Title: Lys-Thr

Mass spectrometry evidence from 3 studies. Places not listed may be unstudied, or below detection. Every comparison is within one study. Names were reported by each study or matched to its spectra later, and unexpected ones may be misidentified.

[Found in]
- jejunum lumen (Homo sapiens) [1 study]
- cecal contents (Mus musculus) [1 study]
- cecal contents (Mus musculus with Eggerthella lenta) [1 study]
- large intestine contents (Mus musculus) [1 study]
- large intestine contents (Mus musculus with Eggerthella lenta) [1 study]
- small intestine contents (Mus musculus) [1 study]
- small intestine contents (Mus musculus with Eggerthella lenta) [1 study]
- small intestine lumen (microbial community with Homo sapiens) [1 study]
- stool (microbial community with Homo sapiens) [1 study]